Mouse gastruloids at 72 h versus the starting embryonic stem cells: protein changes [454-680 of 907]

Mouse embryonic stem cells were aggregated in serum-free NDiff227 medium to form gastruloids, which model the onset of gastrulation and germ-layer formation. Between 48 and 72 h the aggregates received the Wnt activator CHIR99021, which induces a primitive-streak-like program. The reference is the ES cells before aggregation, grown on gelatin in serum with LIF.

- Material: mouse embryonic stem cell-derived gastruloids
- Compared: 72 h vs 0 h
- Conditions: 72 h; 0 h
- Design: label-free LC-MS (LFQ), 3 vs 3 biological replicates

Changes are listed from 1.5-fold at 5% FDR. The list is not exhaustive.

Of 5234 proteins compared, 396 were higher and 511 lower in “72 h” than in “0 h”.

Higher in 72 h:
- Uhrf1 – E3 ubiquitin-protein ligase UHRF1: 1.8×, 3/3 agree, q=0.0005
- Gla – Alpha-galactosidase A: 1.8×, 3/3 agree, q=0.03
- Commd9 – COMM domain-containing protein 9: 1.7×, 3/3 agree, q=0.03
- Gdpd1 – Lysophospholipase D GDPD1: 1.7×, 3/3 agree, q=0.04
- Dhcr24 – Delta(24)-sterol reductase: 1.7×, 3/3 agree, q=0.01
- Hsdl1 – Inactive hydroxysteroid dehydrogenase-like protein 1: 1.7×, 3/3 agree, q=0.02
- Znf428 – Zinc finger protein 428: 1.7×, 3/3 agree, q=0.008
- Psmd9 – 26S proteasome non-ATPase regulatory subunit 9: 1.7×, 3/3 agree, q=0.002
- Npc1 – NPC intracellular cholesterol transporter 1: 1.7×, 3/3 agree, q=0.01
- Rpl22 – Large ribosomal subunit protein eL22: 1.7×, 3/3 agree, q=0.0009
- Mvk – Mevalonate kinase: 1.7×, 3/3 agree, q=0.005
- Tbl1x – F-box-like/WD repeat-containing protein TBL1X: 1.7×, 3/3 agree, q=0.001
- Cdk4 – Cyclin-dependent kinase 4: 1.7×, 3/3 agree, q=0.002
- Slc27a3 – Long-chain fatty acid transport protein 3: 1.7×, 3/3 agree, q=0.003
- Lin28b – Protein lin-28 homolog B: 1.7×, 3/3 agree, q=0.006
- Elmo1 – Engulfment and cell motility protein 1: 1.7×, 3/3 agree, q=0.01
- Chd7 – Chromodomain-helicase-DNA-binding protein 7: 1.7×, 3/3 agree, q=0.003
- Ago1 – Protein argonaute-1: 1.7×, 3/3 agree, q=0.009
- Hnrnpd – Heterogeneous nuclear ribonucleoprotein D0: 1.7×, 3/3 agree, q=0.04
- Bphl – Serine hydrolase BPHL: 1.7×, 3/3 agree, q=0.005
- Prdx4 – Peroxiredoxin-4: 1.7×, 3/3 agree, q=0.004
- Rfx3 – Transcription factor RFX3: 1.7×, 3/3 agree, q=0.05
- Hexa – Beta-hexosaminidase subunit alpha: 1.7×, 3/3 agree, q=0.04
- Ncoa2 – Nuclear receptor coactivator 2: 1.7×, 3/3 agree, q=0.03
- Camlg – Guided entry of tail-anchored proteins factor CAMLG: 1.7×, 3/3 agree, q=0.05
- Lamp2 – Lysosome-associated membrane glycoprotein 2: 1.7×, 3/3 agree, q=0.02
- Pgls – 6-phosphogluconolactonase: 1.7×, 3/3 agree, q=0.007
- Hacd3 – Very-long-chain (3R)-3-hydroxyacyl-CoA dehydratase 3: 1.7×, 3/3 agree, q=0.01
- Pard3 – Partitioning defective 3 homolog: 1.7×, 3/3 agree, q=0.02
- Casp6 – Caspase-6: 1.7×, 3/3 agree, q=0.02
- Prcp – Lysosomal Pro-X carboxypeptidase: 1.7×, 3/3 agree, q=0.004
- Rpl7l1 – Large ribosomal subunit protein uL30-like 1: 1.7×, 3/3 agree, q=0.003
- Arfgap2 – ADP-ribosylation factor GTPase-activating protein 2: 1.7×, 3/3 agree, q=0.001
- Ppt2 – Lysosomal thioesterase PPT2: 1.7×, 3/3 agree, q=0.02
- Tia1 – Cytotoxic granule associated RNA binding protein TIA1: 1.7×, 3/3 agree, q=0.005
- Ift74 – Intraflagellar transport protein 74 homolog: 1.7×, 3/3 agree, q=0.03
- Elp6 – Elongator complex protein 6: 1.7×, 3/3 agree, q=0.02
- DSCC1 – Sister chromatid cohesion protein DCC1: 1.7×, 3/3 agree, q=0.008
- Rpl24 – Large ribosomal subunit protein eL24: 1.7×, 3/3 agree, q=0.001
- Prpf39 – Pre-mRNA-processing factor 39: 1.7×, 3/3 agree, q=0.03
- Polr2i – DNA-directed RNA polymerase II subunit RPB9: 1.7×, 3/3 agree, q=0.03
- Dhfr – Dihydrofolate reductase: 1.7×, 3/3 agree, q=0.002
- gag-pol – Putative gag-pol protein: 1.7×, 3/3 agree, q=0.02
- Arhgap35 – Rho GTPase-activating protein 35: 1.7×, 3/3 agree, q=0.002
- Snx12 – Sorting nexin-12: 1.7×, 3/3 agree, q=0.003
- Tbc1d17 – TBC1 domain family member 17: 1.7×, 3/3 agree, q=0.006
- Eef1akmt1 – EEF1A lysine methyltransferase 1: 1.7×, 3/3 agree, q=0.004
- Nxt1 – NTF2-related export protein 1: 1.7×, 3/3 agree, q=0.01
- Fastkd5 – FAST kinase domain-containing protein 5, mitochondrial: 1.7×, 3/3 agree, q=0.008
- Slc1a5 – Neutral amino acid transporter B(0): 1.7×, 3/3 agree, q=0.02
- Lsm3 – U6 snRNA-associated Sm-like protein LSm3: 1.7×, 3/3 agree, q=0.01
- Obsl1 – Obscurin-like protein 1: 1.7×, 3/3 agree, q=0.004
- Parl – Presenilin-associated rhomboid-like protein, mitochondrial: 1.7×, 3/3 agree, q=0.04
- Fip1l1 – Pre-mRNA 3'-end-processing factor FIP1: 1.7×, 3/3 agree, q=0.002
- Zc3h7b – Zinc finger CCCH type containing 7B: 1.7×, 3/3 agree, q=0.002
- Rps15a – Small ribosomal subunit protein uS8: 1.7×, 3/3 agree, q=0.0005
- Gnpda1 – Glucosamine-6-phosphate deaminase 1: 1.6×, 3/3 agree, q=0.005
- Dnmt3a – DNA (cytosine-5)-methyltransferase 3A: 1.6×, 3/3 agree, q=0.003
- Cdca7l – Cell division cycle-associated 7-like protein: 1.6×, 3/3 agree, q=0.02
- Xpc – DNA repair protein complementing XP-C cells homolog: 1.6×, 3/3 agree, q=0.04
- Keap1 – Kelch-like ECH-associated protein 1: 1.6×, 3/3 agree, q=0.01
- Cox7a2l – Cytochrome c oxidase subunit 7A2-like, mitochondrial: 1.6×, 3/3 agree, q=0.05
- Alg2 – Alpha-1,3/1,6-mannosyltransferase ALG2: 1.6×, 3/3 agree, q=0.01
- Tomm40 – Mitochondrial import receptor subunit TOM40 homolog: 1.6×, 3/3 agree, q=0.0007
- Dcun1d1 – DCN1-like protein 1: 1.6×, 3/3 agree, q=0.02
- Gpc4 – Glypican-4: 1.6×, 3/3 agree, q=0.01
- Vamp7 – Vesicle-associated membrane protein 7: 1.6×, 3/3 agree, q=0.03
- Fam32a – Protein FAM32A: 1.6×, 3/3 agree, q=0.02
- Rpl11 – Large ribosomal subunit protein uL5: 1.6×, 3/3 agree, q=0.0009
- Golt1b – Vesicle transport protein GOT1B: 1.6×, 3/3 agree, q=0.03
- Gtpbp8 – GTP-binding protein 8: 1.6×, 3/3 agree, q=0.03
- Dennd6a – Protein DENND6A: 1.6×, 3/3 agree, q=0.02
- Clcc1 – Chloride channel CLIC-like protein 1: 1.6×, 3/3 agree, q=0.05
- Mettl13 – eEF1A lysine and N-terminal methyltransferase: 1.6×, 3/3 agree, q=0.004
- Abcb6 – ATP-binding cassette sub-family B member 6: 1.6×, 3/3 agree, q=0.03
- Tdrd3 – Tudor domain-containing protein 3: 1.6×, 3/3 agree, q=0.02
- Uap1l1 – UDP-N-acetylhexosamine pyrophosphorylase-like protein 1: 1.6×, 3/3 agree, q=0.007
- Ptov1 – Prostate tumor-overexpressed gene 1 protein homolog: 1.6×, 2/2 agree, q=0.04
- Lancl2 – LanC-like protein 2: 1.6×, 3/3 agree, q=0.02
- Atp5f1e – ATP synthase F(1) complex subunit epsilon, mitochondrial: 1.6×, 3/3 agree, q=0.01
- Nsdhl – Sterol-4-alpha-carboxylate 3-dehydrogenase, decarboxylating: 1.6×, 3/3 agree, q=0.006
- Cpt2 – Carnitine O-palmitoyltransferase 2, mitochondrial: 1.6×, 3/3 agree, q=0.003
- Echs1 – Enoyl-CoA hydratase, mitochondrial: 1.6×, 3/3 agree, q=0.001
- Txnrd1 – Thioredoxin reductase 1, cytoplasmic: 1.6×, 3/3 agree, q=0.006
- Arid2 – AT-rich interactive domain-containing protein 2: 1.6×, 3/3 agree, q=0.008
- Ctbp1 – C-terminal-binding protein 1: 1.6×, 3/3 agree, q=0.01
- Fah – Fumarylacetoacetase: 1.6×, 3/3 agree, q=0.02
- Paip1 – Polyadenylate-binding protein-interacting protein 1: 1.6×, 3/3 agree, q=0.007
- Bag2 – BAG family molecular chaperone regulator 2: 1.6×, 3/3 agree, q=0.02
- Wdfy1 – WD repeat and FYVE domain-containing protein 1: 1.6×, 3/3 agree, q=0.01
- Eci1 – Enoyl-CoA delta isomerase 1, mitochondrial: 1.6×, 3/3 agree, q=0.004
- Lamtor5 – Ragulator complex protein LAMTOR5: 1.6×, 3/3 agree, q=0.05
- Hsd17b11 – Estradiol 17-beta-dehydrogenase 11: 1.6×, 3/3 agree, q=0.01
- Map3k20 – Mitogen-activated protein kinase kinase kinase 20: 1.6×, 3/3 agree, q=0.02
- Tmpo – Lamina-associated polypeptide 2, isoforms alpha/zeta: 1.6×, 3/3 agree, q=0.001
- Rpl29 – Large ribosomal subunit protein eL29: 1.6×, 3/3 agree, q=0.004
- Cfap20 – Cilia- and flagella-associated protein 20: 1.6×, 3/3 agree, q=0.01
- Dhrs4 – Dehydrogenase/reductase SDR family member 4: 1.6×, 3/3 agree, q=0.004
- Nisch – Nischarin: 1.6×, 3/3 agree, q=0.004
- Rpl21 – Large ribosomal subunit protein eL21: 1.6×, 3/3 agree, q=0.04
- Mpdu1 – Mannose-P-dolichol utilization defect 1 protein: 1.6×, 3/3 agree, q=0.02
- Mtmr3 – Phosphatidylinositol-3,5-bisphosphate 3-phosphatase MTMR3: 1.6×, 3/3 agree, q=0.02
- Arl6 – ADP-ribosylation factor-like protein 6: 1.6×, 3/3 agree, q=0.01
- Kif21a – Kinesin-like protein KIF21A: 1.6×, 3/3 agree, q=0.01
- Hnrnpm – Heterogeneous nuclear ribonucleoprotein M: 1.6×, 3/3 agree, q=0.0007
- Hs2st1 – Heparan sulfate 2-O-sulfotransferase 1: 1.6×, 3/3 agree, q=0.03
- Apool – MICOS complex subunit Mic27: 1.6×, 3/3 agree, q=0.004
- Anp32a – Acidic leucine-rich nuclear phosphoprotein 32 family member A: 1.6×, 3/3 agree, q=0.003
- Tor3a – Torsin-3A: 1.6×, 3/3 agree, q=0.02
- Recql – ATP-dependent DNA helicase Q1: 1.6×, 3/3 agree, q=0.05
- Man2a1 – Alpha-mannosidase 2: 1.6×, 3/3 agree, q=0.004
- Atm – Serine-protein kinase ATM: 1.6×, 3/3 agree, q=0.01
- Tor1aip1 – Torsin-1A-interacting protein 1: 1.6×, 3/3 agree, q=0.01

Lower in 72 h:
- Ska3 – SKA complex subunit 3: 2.1×, 3/3 agree, q=0.001
- Mri1 – Methylthioribose-1-phosphate isomerase: 2.1×, 3/3 agree, q=0.0008
- Acbd5 – Acyl-CoA-binding domain-containing protein 5: 2.1×, 2/2 agree, q=0.02
- Plekha1 – Pleckstrin homology domain-containing family A member 1: 2.1×, 3/3 agree, q=0.005
- Itga6 – Integrin alpha-6: 2×, 3/3 agree, q=0.0002
- Anxa6 – Annexin: 2×, 3/3 agree, q=8e-05
- Gfpt2 – Glutamine--fructose-6-phosphate aminotransferase [isomerizing] 2: 2×, 3/3 agree, q=0.0008
- Capns1 – Calpain small subunit 1: 2×, 3/3 agree, q=0.007
- Tead1 – Transcriptional enhancer factor TEF-1: 2×, 2/2 agree, q=0.01
- Incenp – Inner centromere protein: 2×, 3/3 agree, q=0.0008
- Traf4 – TNF receptor-associated factor 4: 2×, 3/3 agree, q=0.004
- Rras2 – Ras-related protein R-Ras2: 2×, 3/3 agree, q=0.001
- Mgme1 – Mitochondrial genome maintenance exonuclease 1: 2×, 3/3 agree, q=0.02
- Bst2 – Bone marrow stromal antigen 2: 2×, 3/3 agree, q=0.004
- Bcar1 – Breast cancer anti-estrogen resistance protein 1: 2×, 3/3 agree, q=0.003
- Zc3hav1 – Zinc finger CCCH-type antiviral protein 1: 2×, 2/2 agree, q=0.02
- Rmdn3 – Regulator of microtubule dynamics protein 3: 2×, 2/2 agree, q=0.02
- Esyt1 – Extended synaptotagmin-1: 2×, 3/3 agree, q=0.003
- Bin2 – Bridging integrator 2: 2×, 3/3 agree, q=0.005
- Helb – DNA helicase B: 2×, 3/3 agree, q=0.0008
- Abhd11 – sn-1-specific diacylglycerol lipase ABHD11: 2×, 3/3 agree, q=0.004
- Vps13a – Intermembrane lipid transfer protein VPS13A: 2×, 2/2 agree, q=0.01
- Dlgap5 – Disks large-associated protein 5: 2×, 3/3 agree, q=0.004
- Pkn1 – Serine/threonine-protein kinase N1: 2×, 2/2 agree, q=0.04
- Tmem41b – Transmembrane protein 41B: 2×, 3/3 agree, q=0.01
- Enah – Protein enabled homolog: 2×, 3/3 agree, q=0.004
- Ensa – Alpha-endosulfine: 2×, 3/3 agree, q=0.007
- Def6 – Differentially expressed in FDCP 6: 2×, 2/2 agree, q=0.03
- Prune1 – Exopolyphosphatase PRUNE1: 2×, 3/3 agree, q=0.0008
- Tpx2 – Targeting protein for Xklp2: 2×, 3/3 agree, q=0.0003
- Impa2 – Inositol monophosphatase 2: 1.9×, 3/3 agree, q=0.0006
- Ybx3 – Y-box-binding protein 3: 1.9×, 3/3 agree, q=0.009
- Acaa2 – 3-ketoacyl-CoA thiolase, mitochondrial: 1.9×, 3/3 agree, q=0.0004
- Fam83d – Protein FAM83D: 1.9×, 3/3 agree, q=0.004
- Itpr3 – Inositol 1,4,5-trisphosphate-gated calcium channel ITPR3: 1.9×, 2/2 agree, q=0.01
- Nusap1 – Nucleolar and spindle-associated protein 1: 1.9×, 3/3 agree, q=0.006
- Srpra – Signal recognition particle receptor subunit alpha: 1.9×, 3/3 agree, q=0.001
- Pml – Protein PML: 1.9×, 3/3 agree, q=0.001
- Pmm1 – Phosphomannomutase 1: 1.9×, 3/3 agree, q=0.001
- Gprc5c – G-protein coupled receptor family C group 5 member C: 1.9×, 2/2 agree, q=0.01
- Macf1 – Microtubule-actin cross-linking factor 1, isoforms 1/2/3/4: 1.9×, 3/3 agree, q=7e-05
- Espl1 – Separin: 1.9×, 3/3 agree, q=0.0007
- Mbnl2/Mbnl1 – Muscleblind-like protein 2: 1.9×, 2/2 agree, q=0.04
- Sh3bp4 – SH3 domain-binding protein 4: 1.9×, 3/3 agree, q=0.009
- Ostf1 – Osteoclast-stimulating factor 1: 1.9×, 3/3 agree, q=0.002
- Vcl – Vinculin: 1.9×, 3/3 agree, q=0.0004
- Dstn – Destrin: 1.9×, 3/3 agree, q=0.0003
- Itga5 – Integrin alpha-5: 1.9×, 3/3 agree, q=0.006
- Cfdp1 – Craniofacial development protein 1: 1.9×, 3/3 agree, q=0.0005
- Rigi – Antiviral innate immune response receptor RIG-I: 1.9×, 2/2 agree, q=0.01
- Plod2 – Procollagen-lysine,2-oxoglutarate 5-dioxygenase 2: 1.9×, 3/3 agree, q=0.002
- Ncoa3 – Nuclear receptor coactivator 3: 1.9×, 3/3 agree, q=0.03
- Dag1 – Dystroglycan 1: 1.9×, 3/3 agree, q=0.004
- Atg2b – Autophagy-related protein 2 homolog B: 1.9×, 3/3 agree, q=0.01
- Rps6ka1 – Ribosomal protein S6 kinase alpha-1: 1.9×, 3/3 agree, q=0.0006
- Rock2 – Rho-associated protein kinase 2: 1.9×, 3/3 agree, q=0.0009
- Cemip2 – Cell surface hyaluronidase: 1.9×, 3/3 agree, q=0.001
- Osbpl8 – Oxysterol-binding protein-related protein 8: 1.9×, 2/2 agree, q=0.02
- Rbm47 – RNA-binding protein 47: 1.9×, 3/3 agree, q=0.01
- Znf516 – Zinc finger protein 516: 1.9×, 3/3 agree, q=0.04
- Zfpl1 – Zinc finger protein-like 1: 1.9×, 3/3 agree, q=0.03
- Pgm2 – Phosphopentomutase: 1.9×, 3/3 agree, q=0.002
- Grhl2 – Grainyhead-like protein 2 homolog: 1.9×, 2/2 agree, q=0.02
- Ada – Adenosine deaminase: 1.9×, 3/3 agree, q=0.0006
- Sec14l1 – SEC14-like protein 1: 1.9×, 3/3 agree, q=0.004
- Coro1a – Coronin-1A: 1.9×, 3/3 agree, q=0.008
- Trim25 – E3 ubiquitin/ISG15 ligase TRIM25: 1.8×, 3/3 agree, q=0.0002
- Yes1 – Tyrosine-protein kinase Yes: 1.8×, 3/3 agree, q=0.003
- Tpd52 – Tumor protein D52: 1.8×, 3/3 agree, q=0.001
- Plekhf1 – Pleckstrin homology domain-containing family F member 1: 1.8×, 2/2 agree, q=0.04
- Tln1 – Talin-1: 1.8×, 3/3 agree, q=0.0002
- Gng12 – Guanine nucleotide-binding protein G(I)/G(S)/G(O) subunit gamma-12: 1.8×, 2/2 agree, q=0.02
- Dnd1 – Dead end protein homolog 1: 1.8×, 2/2 agree, q=0.01
- Lima1 – LIM domain and actin-binding protein 1: 1.8×, 3/3 agree, q=0.003
- Fbxo42 – F-box only protein 42: 1.8×, 2/2 agree, q=0.01
- Podxl – Podocalyxin: 1.8×, 3/3 agree, q=0.02
- Mars2 – Methionine--tRNA ligase, mitochondrial: 1.8×, 2/2 agree, q=0.04
- Psme1 – Proteasome activator complex subunit 1: 1.8×, 3/3 agree, q=0.0004
- Tex30 – Testis-expressed protein 30: 1.8×, 2/2 agree, q=0.04
- Fpgs – Folylpolyglutamate synthase, mitochondrial: 1.8×, 3/3 agree, q=0.002
- Trim28 – Transcription intermediary factor 1-beta: 1.8×, 3/3 agree, q=0.001
- Stxbp1 – Syntaxin-binding protein 1: 1.8×, 3/3 agree, q=0.005
- Twf2 – Twinfilin-2: 1.8×, 3/3 agree, q=0.001
- Arhgef18 – Rho guanine nucleotide exchange factor 18: 1.8×, 3/3 agree, q=0.01
- Vat1 – Synaptic vesicle membrane protein VAT-1 homolog: 1.8×, 3/3 agree, q=0.004
- Sdf4 – 45 kDa calcium-binding protein: 1.8×, 3/3 agree, q=0.01
- Ddah2 – Putative hydrolase DDAH2: 1.8×, 3/3 agree, q=0.003
- Mrps33 – Small ribosomal subunit protein mS33: 1.8×, 3/3 agree, q=0.02
- Kif22 – Kinesin-like protein KIF22: 1.8×, 3/3 agree, q=0.0007
- Lzic – Protein LZIC: 1.8×, 3/3 agree, q=0.01
- Actn4 – Alpha-actinin-4: 1.8×, 3/3 agree, q=0.0004
- Suz12 – Polycomb protein Suz12: 1.8×, 3/3 agree, q=0.003
- Diaph1 – Protein diaphanous homolog 1: 1.8×, 3/3 agree, q=0.002
- Tle4 – Transducin-like enhancer protein 4: 1.8×, 3/3 agree, q=0.006
- Gng2 – Guanine nucleotide-binding protein G(I)/G(S)/G(O) subunit gamma-2: 1.8×, 3/3 agree, q=0.003
- Prc1 – Protein regulator of cytokinesis 1: 1.8×, 3/3 agree, q=0.004
- Pdcd2l – Programmed cell death protein 2-like: 1.8×, 3/3 agree, q=0.01
- Cotl1 – Coactosin-like protein: 1.8×, 3/3 agree, q=0.006
- Smarcad1 – SWI/SNF-related matrix-associated actin-dependent regulator of chromatin subfamily A containing DEAD/H box 1: 1.8×, 3/3 agree, q=0.006
- Pc – Pyruvate carboxylase, mitochondrial: 1.8×, 3/3 agree, q=0.001
- Twf1 – Twinfilin-1: 1.8×, 3/3 agree, q=0.002
- Psme2 – Proteasome activator complex subunit 2: 1.8×, 3/3 agree, q=0.001
- Stmn2 – Stathmin-2: 1.8×, 3/3 agree, q=0.001
- Scml2 – Scm polycomb group protein like 2: 1.8×, 3/3 agree, q=0.001
- Tubb2b – Tubulin beta-2B chain: 1.8×, 3/3 agree, q=0.02
- Smpdl3b – Acid sphingomyelinase-like phosphodiesterase 3b: 1.8×, 2/2 agree, q=0.04
- Stat1 – Signal transducer and activator of transcription 1: 1.8×, 3/3 agree, q=0.01
- Plcb3 – 1-phosphatidylinositol 4,5-bisphosphate phosphodiesterase beta-3: 1.8×, 3/3 agree, q=0.001
- Fhl1 – Four and a half LIM domains protein 1: 1.8×, 3/3 agree, q=0.005
- Arpc1b – Actin-related protein 2/3 complex subunit 1B: 1.8×, 3/3 agree, q=0.002
- Ap1m2 – AP-1 complex subunit mu-2: 1.8×, 3/3 agree, q=0.006
- Eras – GTPase ERas: 1.8×, 3/3 agree, q=0.001
- Gtse1 – G2 and S phase-expressed protein 1: 1.8×, 3/3 agree, q=0.0006
- Hirip3 – HIRA-interacting protein 3: 1.8×, 3/3 agree, q=0.009